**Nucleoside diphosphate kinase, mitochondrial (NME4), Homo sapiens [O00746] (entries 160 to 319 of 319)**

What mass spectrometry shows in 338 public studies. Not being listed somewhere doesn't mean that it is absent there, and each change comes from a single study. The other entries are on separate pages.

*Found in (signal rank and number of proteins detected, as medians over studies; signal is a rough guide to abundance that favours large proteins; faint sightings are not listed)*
- A549-hACE2 cells (Homo sapiens with Severe acute respiratory syndrome coronavirus 2); no. 4300 of 6700 (1 study)
- Calu-3 cells; no. 4500 of 7400 (2 studies, 4300 to 4800)
- giant cell tumor of bone cells; no. 4400 of 7000 (1 study)
- monocyte-derived macrophages; no. 4200 of 6300 (2 studies, 4000 to 4400)
- A549-hACE2 cells; no. 4300 of 6700 (1 study)
- KCNR cells; no. 5000 of 8700 (1 study)
- MCF-7 cells; no. 4700 of 7400 (3 studies, 1500 to 4900)
- Huh7 cells (Homo sapiens with SARS coronavirus); no. 4300 of 6500 (1 study)
- HUVEC; no. 4700 of 7500 (4 studies, 3800 to 5300)
- lung endothelial cells; no. 5000 of 8500 (1 study)
- Calu-3 cells (Homo sapiens with Severe acute respiratory syndrome coronavirus 2); no. 4800 of 7500 (2 studies, 4600 to 4900)
- BLM cells; no. 4900 of 7700 (1 study)
- K029A cells; no. 4500 of 6600 (1 study)
- melanoma; no. 4800 of 7300 (1 study)
- HepG2 cells; no. 5100 of 8200 (7 studies, 2100 to 5600)
- 1321N1 cells; no. 5800 of 11000 (1 study)
- dermal fibroblasts; no. 4600 of 6700 (2 studies, 3500 to 5700)
- foreskin fibroblasts; no. 5300 of 9000 (1 study)
- thoracic aorta; no. 4700 of 6800 (1 study)
- Ewing sarcoma cells; no. 4900 of 7300 (1 study)
- HMC3 cells; no. 5100 of 8100 (2 studies, 5000 to 5200)
- WM239A cells; no. 4900 of 7200 (1 study)
- brain endothelial cells; no. 5300 of 8500 (1 study)
- Caco-2 cells; no. 4900 of 7100 (2 studies, 4700 to 5100)
- Caco-2 cells (Homo sapiens with Severe acute respiratory syndrome coronavirus 2); no. 5000 of 7400 (1 study)
- osteosarcoma cells; no. 4900 of 7100 (1 study)
- microglia; no. 5000 of 7200 (1 study)
- cultured cancer cells; no. 5500 of 8300 (1 study)
- SK-MEL-2 cells; no. 5400 of 8000 (1 study)
- HMy2.C1R cells; no. 5300 of 7700 (1 study)
- aortic endothelial cells; no. 5700 of 8600 (1 study)
- kidney endothelial cells; no. 5800 of 8500 (1 study)
- kidney tubular epithelial cells; no. 6400 of 9200 (1 study)
- HCT116 cells; no. 7000 of 11000 (1 study)
- LS180 cells; no. 7400 of 11000 (1 study)

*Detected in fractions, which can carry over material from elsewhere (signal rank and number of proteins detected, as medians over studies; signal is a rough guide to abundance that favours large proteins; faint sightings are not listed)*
- SH-SY5Y cells, cell surface; no. 150 of 2300 (1 study)
- SH-SY5Y cells, mitochondria; no. 430 of 3000 (1 study)
- HAP1 cells, mitochondria; no. 420 of 2700 (1 study)
- HEK293T cells, mitochondria; no. 500 of 2800 (1 study)
- HEK293 cells, mitochondria; no. 840 of 4800 (4 studies, 300 to 1500)
- HEK293F cells, microsomes; no. 810 of 3500 (1 study)
- HEK293 cells, nucleoplasm; no. 980 of 4000 (1 study)
- kidney organoids, cellular fraction; no. 1100 of 4100 (1 study)
- SH-SY5Y cells, plasma membrane; no. 1200 of 4600 (1 study)
- iPSC-derived cardiac fibroblast matrix, decellularized extracellular matrix; no. 1500 of 5700 (1 study)
- LAPC-4 cells, extracellular vesicles; no. 1600 of 5600 (1 study)
- IMR-90 cells, soluble fraction; no. 1800 of 7100 (1 study)

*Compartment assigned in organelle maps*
- mitochondrion; U2OS cells, Flp-In 293 cells, MRC-5 cells, fibroblasts, HEK293 cells, SGBS adipocytes, iNeurons, A549 cells

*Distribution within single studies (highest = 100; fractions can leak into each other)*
- bone cancer cell lines 100, soft tissue cancer cell lines 57, autonomic ganglia cancer cell lines 41, pleura cancer cell lines 39, down to thyroid cancer cells 11
- MDA-MB-157 cells 100, CAL-51 cells 99, MCF7 cells 95, HCC1419 cells 87, down to SUM149PT cells 46
- MDA-MB-453 cells 100, BT-549 cells 51, HCC2157 cells 47, HCC1599 cells 42, down to MDA-MB-231 cells 32
- TT cells 100, COR-L24 cells 9, SU.86.86 cells 1
- SK-N-AS cells 100, HEK293T cells 97, Jurkat cells 59, CAL-33 cells 33
- pelvis 100, skull 69, vertebra 47
- HLF cells 100, HLE cells 86, HuH-1 cells 52, PH5CH hepatocytes 27, down to SNU-387 cells 2
- NCI-H2030 cells 100, SK-MEL-147 cells 21, MCF7 cells 19, BLM cells 18, down to K562 cells 6
- HLF cells 100, HLE cells 87, HuH-1 cells 53, PH5CH-LTm cells 29, down to SNU-387 cells 2
- astrocytes 100
- astrocytes membranes 100

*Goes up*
- human ASC/TERT1 adipose-derived mesenchymal stem cells carrying an empty vector | osteogenic induction for 14 days vs growth medium (day 0), mock control cells | 2.1-fold (n=3)
- human ASC/TERT1 adipose-derived mesenchymal stem cells carrying a control shRNA vector | osteogenic induction for 14 days vs growth medium (day 0), control shRNA cells | 2.1-fold (n=3)
- primary B cells isolated from human peripheral blood and cultured | EBV infection (2 days) vs uninfected | 1.4-fold (n=3)
- primary B cells isolated from human peripheral blood and cultured | EBV infection (4 days) vs uninfected | 2.1-fold (n=3)
- primary B cells isolated from human peripheral blood and cultured | EBV infection (7 days) vs uninfected | 2.6-fold (n=3)
- primary B cells isolated from human peripheral blood and cultured | EBV infection (14 days) vs uninfected | 3.3-fold (n=3)
- primary B cells isolated from human peripheral blood and cultured | EBV infection (28 days) vs uninfected | 3.5-fold (n=3)
- human EW-7 Ewing sarcoma cells with doxycycline-inducible EWSR1-FLI1 shRNA | doxycycline-induced EWSR1-FLI1 knockdown vs untreated | 1.7-fold (n=3)
- human HEK293 cells | MFN2-FLAG re-expression vs MFN2 knockout | 1.5-fold (n=5)
- mitoplasts from human HEK293 cells | ATPAF1, ATPAF2 and FMC1 triple knockout vs wild type | 1.8-fold (n=2)
- NP-40-insoluble fraction of human IMR90 lung fibroblasts | replicative senescent vs proliferative, both ATP-supplemented | 1.8-fold (n=4)
- proliferative early-passage human IMR90 lung fibroblasts | Inflachromene (5 days) vs untreated | 1.5-fold (n=3)
- day-12 induced neurons derived from human H9 embryonic stem cells | ATG12 knockout vs wild type | 1.5-fold (n=3)
- human H9 embryonic stem cell-derived induced neurons at day 20 of differentiation | ATG12 knockout vs wild type | 1.3-fold (n=4)
- human induced pluripotent stem cells 201B7 vs human dermal fibroblasts HDF1388 in culture | iPSC 201B7 vs parental dermal fibroblasts | 6-fold (n=3)
- small extracellular vesicles from the supernatant of human iPSC-derived astrocytes | JC polyomavirus infection (day 21) vs mock infection | 2.1-fold (n=4)
- human Ff-I01 iPSCs differentiated into hepatocyte-like cells in 2D culture | day 17 of differentiation vs day 0 iPSCs | 1.4-fold (n=2)
- human MCF7 breast cancer cells | long-term estrogen-deprived (LTED) cells in their own estrogen-free medium vs parental cells in normal medium | 5.8-fold (n=3)
- human MM.1S multiple myeloma cells | E14 (1 µM, 18 h) vs DMSO | 2-fold (n=4)
- human RD-ES Ewing sarcoma cells with doxycycline-inducible EWSR1-FLI1 shRNA | doxycycline-induced EWSR1-FLI1 knockdown vs untreated | 1.5-fold (n=3)
- human RPE1 cells arrested in G1 with palbociclib | enlarged cells vs contact-inhibited cells, both in palbociclib for 6 days | 1.5-fold (n=3)
- human SK-MEL-2 melanoma cells | CDS2 knockout vs control sgRNA | 2.1-fold (n=4)
- patient-derived SU-DIPGXIII diffuse midline glioma cells | FB23-2 (8 µM, 24 h) vs DMSO | 2.1-fold (n=3)
- tissue-engineered human veins | reconditioning with whole blood vs decellularized | 1.4-fold (n=15)

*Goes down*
- human A375 melanoma cells | TYW2 knockout vs wild type | 1.8-fold (n=6)
- human A375 melanoma cells | riboflavin-deficient vs 1 µM riboflavin medium, 144 h | 1.6-fold (n=5)
- human A549 lung carcinoma cells | cisplatin vs dimethylformamide vehicle | 1.6-fold (n=5)
- human A549 lung carcinoma cells | PRDX6 knockdown vs control siRNA, both with 4 Gy ionizing radiation | 2.1-fold (n=3)
- human acute myeloid leukaemia cells | TGS1 knockdown vs control shRNA | 1.7-fold (n=3)
- human cerebral organoids derived from stem cells | day 25 vs day 0 of differentiation | 1.7-fold (n=4)
- human cerebral organoids derived from stem cells | day 43 vs day 0 of differentiation | 2.1-fold (n=4)
- human cerebral organoids derived from stem cells | day 70 vs day 0 of differentiation | 2.7-fold (n=4)
- human cerebral organoids derived from stem cells | day 120 vs day 0 of differentiation | 3.2-fold (n=4)
- cultured human cells | Toxoplasma gondii infection vs uninfected | 1.6-fold (n=6)
- mitochondria isolated from cultured human cells | STOML2 knockout vs wild type | 6.6-fold (n=3)
- human cultured cells | cysteine vs untreated | 1.7-fold (n=3)
- normal human dermal fibroblasts cultured in vitro | conversion into adipocyte-like cells vs non-converted fibroblasts | 22-fold (n=6)
- human neocortex-derived neuroepithelial stem cell cultures | 120 days of differentiation vs undifferentiated stem cells | 2.7-fold (n=2)
- embryoid bodies differentiated from human HS980 embryonic stem cells vs human HS980 embryonic stem cells | embryoid body differentiation vs undifferentiated stem cells | 1.6-fold (n=3)
- human H9 embryonic stem cells grown on Matrigel after passage on mouse feeder fibroblasts | DAP5 shRNA knockdown vs non-targeting shRNA | 2.8-fold (n=4)
- human HEK293 cells | FLAG-UPF3A overexpression vs wild type | 1.6-fold (n=4)
- human HEK293 cells | MFN2 knockout vs wild type | 1.7-fold (n=5)
- human HEK293 cells | COX6B1 knockout vs wild type | quantified only in Wild type (n=3)
- human HEK293 wild-type cells | hypoxia (1% O2, 1 week) vs normoxia (21% O2) | 1.8-fold (n=3)
- human HEK293T cells | MLN4924 (2 µM, 24 h) vs DMSO | 1.6-fold (n=3)
- human HEK293T cells | NDUFB10 knockout vs wild type | 2.4-fold (n=3)
- human HEK293T cells | NDUFS2 knockout vs wild type | 2.5-fold (n=3)
- human HEK293T cells | TIMMDC1 knockout vs wild type | 1.5-fold (n=3)
- human HEK293T cells | 15 µM BI8626 (24 h) vs DMSO vehicle | 1.8-fold (n=4)
- CD34-positive hematopoietic stem cells from mobilized peripheral blood of healthy donors, expanded in vitro | 14 days on 2D polystyrene vs day 0 | 2.3-fold (n=4)
- CD34-positive hematopoietic stem cells from mobilized peripheral blood of healthy donors, expanded in vitro | 14 days on 3D PDMS scaffolds vs day 0 | 2.6-fold (n=4)
- induced hepatocytes differentiated from human iPSCs in culture vs human induced pluripotent stem cells | induced hepatocytes vs iPSCs, both control | 2.7-fold (n=5)
- human hiPSC-derived Ngn2-induced neurons vs human hiPSCs | Ngn2-induced neurons (18 days) vs hiPSCs | 3.7-fold (n=2)
- H9 human embryonic stem cells differentiating into induced neurons by NGN2 induction | day 2 vs day 0 of neuronal differentiation | 1.3-fold (n=2)
- H9 human embryonic stem cells differentiating into induced neurons by NGN2 induction | day 4 vs day 0 of neuronal differentiation | 2.2-fold (n=2)
- H9 human embryonic stem cells differentiating into induced neurons by NGN2 induction | day 6 vs day 0 of neuronal differentiation | 2.9-fold (n=2)
- H9 human embryonic stem cells differentiating into induced neurons by NGN2 induction | day 8 vs day 0 of neuronal differentiation | 3.2-fold (n=2); this study has 2 more such comparisons
- human iPSC-derived NGN2-induced glial-free excitatory neurons (igNeurons) differentiated from iPSCs | day 40 neurons vs undifferentiated iPSCs | quantified only in iPSC day 0 (n=3)
- human iPSC-derived cells carrying doxycycline-inducible NGN2, cultured feeder-free | day 7 of neuronal induction vs undifferentiated iPSCs | 1.7-fold (n=3)
- human iPSC-derived cells carrying doxycycline-inducible NGN2, cultured feeder-free | day 14 of neuronal induction vs undifferentiated iPSCs | 1.6-fold (n=3)
- human iPSC-derived cardiomyocytes | day 60 vs day 5 of maturation, cTnC D65A mutant | 3.2-fold (n=3)
- human induced pluripotent stem cells differentiated into keratinocytes in culture | day 17 of differentiation vs day 0 | 2.4-fold (n=5)
- human KOLF2.1J iPSCs differentiated into neurons in culture | day 7 of neuronal differentiation vs undifferentiated iPSCs | 3.3-fold (n=5)
- human KOLF2.1J iPSCs differentiated into neurons in culture | day 10 of neuronal differentiation vs undifferentiated iPSCs | 4.7-fold (n=5)
- human KOLF2.1J iPSCs differentiated into neurons in culture | day 14 of neuronal differentiation vs undifferentiated iPSCs | 6-fold (n=5)
- human KOLF2.1J iPSCs differentiated into neurons in culture | day 21 of neuronal differentiation vs undifferentiated iPSCs | 6.9-fold (n=5)
- human KOLF2.1J iPSCs differentiated into neurons in culture | day 28 of neuronal differentiation vs undifferentiated iPSCs | 9.3-fold (n=5)
- human Ff-I01 iPSCs differentiated into hepatocyte-like cells in 2D culture | day 4 of differentiation vs day 0 iPSCs | 1.8-fold (n=2)
- human Ff-I01 iPSCs differentiated into hepatocyte-like cells in 2D culture | day 7 of differentiation vs day 0 iPSCs | 1.7-fold (n=3)
- human Ff-I01 iPSCs differentiated into hepatocyte-like cells in 2D culture | day 9 of differentiation vs day 0 iPSCs | 2-fold (n=3)
- human K029A melanoma cells | chronic BRAF-inhibitor resistant vs parental, both DMSO-treated | 21-fold (n=3)
- human NCI-H2030 lung cancer cells | CDS2 knockout vs control sgRNA | 1.7-fold (n=4)
- human NCI-H660 cells | compound T (48 h) vs DMSO | quantified only in H660 DMSO (n=3)
- human OE33 oesophageal adenocarcinoma cells | radioresistant OE33R vs parental radiosensitive OE33P | 1.6-fold (n=4)
- human RD embryonal rhabdomyosarcoma cells | STAU1 knockdown vs control | 1.6-fold (n=3)
- human SH-SY5Y neuroblastoma cells | retinoic acid (7 days) vs vehicle | 2.3-fold (n=3)
- human SH-SY5Y neuroblastoma cells | differentiated vs undifferentiated, wild type | 1.6-fold (n=3)
- human SH-SY5Y neuroblastoma cells | FT671 vs DMSO, undifferentiated | 1.5-fold (n=3)
- human SH-SY5Y neuroblastoma cells | retinoic acid then retinoic acid plus TPA in 10% FBS for 6 days vs undifferentiated | 1.7-fold (n=3)
- human SH-SY5Y neuroblastoma cells | differentiation for 10 days vs undifferentiated, wild type | 2.8-fold (n=3)

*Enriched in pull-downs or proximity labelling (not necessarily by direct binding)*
- TRIM25 co-immunoprecipitations from TRIM25-knockout human 293T cells with doxycycline-inducible TRIM25 | wild-type TRIM25 vs no TRIM25 (knockout), 32 h after Sindbis virus infection | 2.8-fold (n=3)
- anti-FLAG pull-downs from human BT-16 atypical teratoid rhabdoid tumor cells | 3xFLAG-AMBRA1 pull-down vs 3xFLAG alone, both with pevonedistat | 2.9-fold (n=5)
- streptavidin pull-downs from human cultured cells expressing BirA*-Flag fusions | PHB2-BirA*-Flag pull-down vs BirA*-Flag alone | 3.8-fold (n=3)
- streptavidin pull-downs of BioID-labelled proteins from human Flp-In T-REx 293 cells | PIH1D1 BioID vs EGFP BioID, with FBS | 2.2-fold (n=3)
- streptavidin pull-downs of BioID-labelled proteins from human Flp-In T-REx 293 cells | PIH1D1 BioID vs EGFP BioID, starvation | 2.6-fold (n=3)
- streptavidin pull-downs of BioID-labelled proteins from human Flp-In T-REx 293 cells | UXT BioID vs EGFP BioID, with FBS | 2.7-fold (n=3)
- streptavidin pull-downs of BioID-labelled proteins from human Flp-In T-REx 293 cells | UXT BioID vs EGFP BioID, starvation | 4.8-fold (n=3)
- anti-Strep pull-downs from human HEK293 Flp-In T-REx cells inducibly expressing SH-tagged bait | SH-SZT2 pull-down (starved) vs SH-GFP pull-down | quantified only in SZT2 starved (n=6)
- streptavidin pull-downs of biotinylated proteins from mitochondria of human HEK293 Flp-In T-REx cells expressing BirA* fusions | GTPBP8-BirA* vs mitochondrial targeting sequence-BirA* control | 3.9-fold (n=3)
- streptavidin pull-downs of biotinylated proteins from mitochondria of human HEK293 Flp-In T-REx cells expressing BirA* fusions | GTPBP8 S124A-BirA* vs mitochondrial targeting sequence-BirA* control | 3-fold (n=3)
- streptavidin pull-downs of biotin-labelled proteins from human HEK293 cells expressing mitochondrial matrix-targeted APEX2 | MTS-APEX2 labelling pull-down vs negative control | quantified only in MTS-APEX2 (n=3)
- pull-downs with recombinant AMP-Rlig1 from lysates of human HEK293 Rlig1-knockout cells vs pull-downs with beads alone from lysates of human HEK293 Rlig1-knockout cells | AMP-Rlig1 pull-down vs bead control, menadione-treated cells | 4.7-fold (n=3)
- anti-GFP pull-downs from human HEK293T cells transiently expressing GFP-fusion proteins | GFP-TRIB2 pull-down vs GFP alone | 3.2-fold (n=3)
- anti-FLAG pull-downs from human HEK293T cells | NUDT5-3xFlag pull-down vs untagged control pull-down | 2.1-fold (n=3, technical repeats)
- anti-His pull-downs from human HEK293T Flp-In T-REx cells after DSP cross-linking and digitonin lysis | AFG3L2-His pull-down vs cells without His-tagged bait | 2.5-fold (n=4)

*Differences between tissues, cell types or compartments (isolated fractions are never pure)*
- Homo sapiens HEK293F cells | nuclear fraction vs cytoplasmic fraction | 2-fold lower (n=4)
- human HEK293T cells expressing cleavable epitope-tagged SEC61b | microsomes vs cell lysate | 1.6-fold lower (n=3)
- Homo sapiens | HepG2 cells vs PH5CH hepatocytes | 1.9-fold lower (n=3)
- Homo sapiens | HLE cells vs PH5CH hepatocytes | 3.2-fold higher (n=3)
- Homo sapiens | hiPS cells vs HEK293 cells, both carrying inducible KRAB-dCas9 | 24-fold higher (n=3)
- Homo sapiens | hSYN1::dTomato+ neurons vs SOX2::EGFP+ progenitors at day 120 | 1.3-fold lower (n=3)